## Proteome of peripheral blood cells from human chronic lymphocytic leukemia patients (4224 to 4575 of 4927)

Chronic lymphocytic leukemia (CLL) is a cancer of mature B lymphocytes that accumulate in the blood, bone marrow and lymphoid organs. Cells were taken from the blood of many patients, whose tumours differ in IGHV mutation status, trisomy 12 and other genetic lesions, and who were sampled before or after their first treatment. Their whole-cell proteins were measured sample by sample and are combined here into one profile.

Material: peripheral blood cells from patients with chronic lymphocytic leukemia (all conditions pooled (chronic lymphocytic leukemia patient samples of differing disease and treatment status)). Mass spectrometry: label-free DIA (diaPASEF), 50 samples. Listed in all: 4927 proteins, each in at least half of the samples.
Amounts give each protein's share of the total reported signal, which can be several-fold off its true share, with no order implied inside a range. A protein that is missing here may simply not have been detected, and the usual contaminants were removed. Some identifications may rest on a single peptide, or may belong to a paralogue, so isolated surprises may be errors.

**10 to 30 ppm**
- ABI3
- ACP5
- ADARB1
- AFG2A
- AKAP9
- AKT1
- ANKHD1
- ANPEP
- ANTXR2
- AP5Z1
- APOA1
- APOBR
- ARFGAP3
- ARID4A
- ARIH2
- ARMC10
- ARNT
- ARRB1
- ASCC1
- ASNS
- ATF2
- ATP6V0A2
- AZU1
- BAD
- BAG4
- BANP
- BCAT1
- BECN1
- BICD2
- BLOC1S6
- BPHL
- BPTF
- BRPF1
- C12orf57
- C19orf25
- C2orf49
- C5orf22
- CAAP1
- CACNA1A
- CACTIN
- CALCOCO1
- CALCOCO2
- CARD8
- CASP6
- CASP7
- CBX4
- CC2D1A
- CCDC88B
- CCDC91
- CCNT1
- CD247
- CD3E
- CD3G
- CD99
- CDA
- CDC23
- CDC42SE1
- CEP41
- CERS2
- CLEC16A
- CNOT10
- COA5
- COG3
- COG8
- COIL
- COMMD3
- CR1
- CRIP2
- CRTC3
- CXCR5
- CYB561D2
- CYB5R2
- DCAF11
- DCAF8
- DCP1A
- DDX20
- DDX3Y
- DDX51
- DENND11
- DENND4C
- DHCR7
- DHX29
- DHX40
- DNAAF10
- DNAJC5
- DRAM2
- DUS3L
- DUSP12
- EGLN1
- EHBP1L1
- EHMT2
- EIF2B2
- ELF2
- ELP2
- EMC10
- ENDOD1
- ENDOG
- EP300
- ESS2
- ETS1
- FAM210A
- FAM98C
- FASTKD5
- FBXO2
- FBXO3
- FCHSD1
- FGG
- FHIT
- FRYL
- GALE
- GALNT1
- GALNT2
- GANC
- GBP5
- GFM2
- GIMAP7
- GLE1
- GNB4
- GNPAT
- GOLGA2
- GOLGB1
- GPATCH8
- GPHN
- GPN2
- GPX7
- GSK3B
- GSPT2
- GTF2H2/GTF2H2C
- GTF3C1
- GTF3C3
- GZMM
- HBS1L
- HCK
- HMGN3
- HOMER3
- ICAM1
- ID3
- IGF2BP3
- ILRUN
- INF2
- INO80B
- INO80C
- INPP1
- INTS11
- INTS12
- INTS2
- INTS6
- IQSEC1
- IRF2BP1
- ITGAX
- ITGB7
- ITPKB
- JADE2
- JUNB
- KCNH2
- KHDC4
- KLC4
- LAIR1
- LARP4B
- LAX1
- LIG1
- LMBRD1
- LSM1
- LY9
- LZTFL1
- MAD2L1
- MAD2L1BP
- MAN2C1
- MAP3K7
- MAP4K4
- MAP4K5
- MARCHF5
- MARS2
- MAU2
- MCFD2
- MCRS1
- MEAF6
- MED1
- MED21
- MED6
- MFN2
- MGME1
- MLH1
- MMAA
- MPHOSPH8
- MRI1
- MRM1
- MRM3
- MRPS14
- MRPS21
- MRPS35
- MTMR14
- NAT14
- NDE1
- NDUFV3
- NEDD1
- NENF
- NFRKB
- NFXL1
- NIBAN1
- NQO2
- NSMCE2
- NT5E
- NUDT2
- ODR4
- OSBPL11
- OXR1
- P2RY8
- PARVB
- PASK
- PDK2
- PDLIM5
- PDLIM7
- PEX16
- PGS1
- PHAX
- PHF10
- PHF8
- PHKB
- PI4K2A
- PI4KA
- PIGK
- PIP4K2B
- PITPNM1
- PLD4
- PLEKHF1
- POLB
- POLD2
- POLR3H
- PPFIBP2
- PPP1R11
- PPP4R4
- PRKRIP1
- PRR12
- PSPH
- PTRH2
- QRSL1
- RAB31
- RAB6C
- RANBP9
- RAPGEF6
- RARS2
- RETN
- RFTN1
- RFXAP
- RHOF
- RIPK3
- RIPOR1
- RMC1
- RNASE3
- RNF5
- RP9
- RPAIN
- RPE
- RPF1
- RPP30
- RPRD1A
- RPS6KA5
- RXRA
- SARM1
- SEC24D
- SELL
- SENP1
- SETD2
- SETDB1
- SETMAR
- SETX
- SFSWAP
- SFT2D3
- SH2D3C
- SIRT7
- SKI
- SLC12A6
- SLC12A9
- SLC27A3
- SLC2A3
- SLK
- SMG8
- SNIP1
- SORL1
- SPATA20
- SPTBN2
- SRCAP
- SRPK1
- SRSF8
- SSBP2
- SSNA1
- STEEP1
- STK17B
- SUDS3
- SURF2
- SYAP1
- SYNJ2BP
- TAB2
- TAF5
- TANGO2
- TARBP2
- TATDN3
- TBC1D10A
- TBPL1
- TCF7
- TENT2
- TFRC
- TIMM21
- TIMM8B
- TLK1
- TMCO4
- TMEM214
- TMPPE
- TNIP2
- TNRC6B
- TOR1AIP2
- TRAF1
- TRIM4
- TRIM65
- TRMT1
- TRMT13
- TSEN15
- TSPYL1
- TTC27
- TTC38
- TUBB1
- TUBGCP4
- TUT7
- TXN2
- UBP1
- UBQLN2
- UQCR11
- URI1
- USP19
- USP25
- USP48
- VAMP5
- VEZF1
- VPS37A
- VPS53
- WASHC3
- WDR24
- WDR45
- WDR89
- WDSUB1
- YPEL5
- ZBTB38
- ZBTB8OS
- ZC3H12D
- ZCRB1
- ZFP64
- ZMYM2
- ZNF24
- ZNF362
- ZNF574
- ZNF740